Kcnh7 – Voltage-gated inwardly rectifying potassium channel KCNH7 in Mus musculus

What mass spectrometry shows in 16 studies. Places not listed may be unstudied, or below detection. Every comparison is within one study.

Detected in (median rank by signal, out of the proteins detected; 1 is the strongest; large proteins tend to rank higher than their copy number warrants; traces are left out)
cerebral cortex — #3300 of 6900 (4 studies, 2400 to 5000)
hippocampus — #3500 of 7300 (3 studies, 2000 to 4000)
brain — #4300 of 9700 (2 studies, 4200 to 4400)
thalamus — #4500 of 8800 (1 study)
cortical neurons — #4800 of 8600 (1 study)
striatum — #4800 of 7700 (2 studies, 3700 to 5900)
prefrontal cortex — #4400 of 6400 (1 study)

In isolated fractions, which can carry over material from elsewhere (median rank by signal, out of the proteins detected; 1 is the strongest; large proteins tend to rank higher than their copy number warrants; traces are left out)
cerebral cortex, synaptosomes — #2100 of 8100 (1 study)
cerebral cortex, synaptoneurosomes — #2600 of 8600 (1 study)

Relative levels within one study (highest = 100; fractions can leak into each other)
frontal cortex 100, olfactory bulb 84, tectum 59, hippocampus 58, down to septum 36

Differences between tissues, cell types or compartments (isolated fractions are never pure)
cerebellum vs frontal cortex — Mus musculus — 2.7x lower (n=8)

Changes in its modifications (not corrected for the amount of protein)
S1135 phosphorylation (Q9ER47): pilocarpine-induced status epilepticus vs mock treatment, both 4 h after, diazepam given to both — hippocampus of adult male C57BL/6N mice — 1.3x lower (n=4)
S174 phosphorylation (Q9ER47): pilocarpine-induced status epilepticus vs mock treatment, both 24 h after, diazepam given to both — hippocampus of adult male C57BL/6N mice — 1.4x lower (n=4)
S296 phosphorylation (Q9ER47): high KCl (56 mM, 5 min) vs low KCl (5.6 mM, 5 min) — cultured hippocampal neurons from mouse embryos (DIV21) — 1.8x lower (n=4)
S319 phosphorylation (Q9ER47): pilocarpine-induced status epilepticus vs mock treatment, both 24 h after, diazepam given to both — hippocampus of adult male C57BL/6N mice — 1.4x lower (n=4)
S874 phosphorylation (Q9ER47): pilocarpine-induced status epilepticus vs mock treatment, both 24 h after, diazepam given to both — hippocampus of adult male C57BL/6N mice — 1.5x lower (n=4)
S878 phosphorylation (Q9ER47): pilocarpine-induced status epilepticus vs mock treatment, both 4 h after, diazepam given to both — hippocampus of adult male C57BL/6N mice — 1.7x lower (n=4)
S894 phosphorylation (Q9ER47): pilocarpine-induced status epilepticus vs mock treatment, both 4 h after, diazepam given to both — hippocampus of adult male C57BL/6N mice — 1.3x lower (n=4)
S939 phosphorylation (Q9ER47): pilocarpine-induced status epilepticus vs mock treatment, both 4 h after, diazepam given to both — hippocampus of adult male C57BL/6N mice — 1.6x lower (n=4)
T882 phosphorylation (Q9ER47): high KCl (56 mM, 5 min) vs low KCl (5.6 mM, 5 min) — cultured hippocampal neurons from mouse embryos (DIV21) — 1.9x lower (n=4)
T882 phosphorylation (Q9ER47): pilocarpine-induced status epilepticus vs mock treatment, both 4 h after, diazepam given to both — hippocampus of adult male C57BL/6N mice — 1.6x lower (n=4)
T882 phosphorylation (Q9ER47): pilocarpine-induced status epilepticus vs mock treatment, both 24 h after, diazepam given to both — hippocampus of adult male C57BL/6N mice — 1.6x lower (n=4)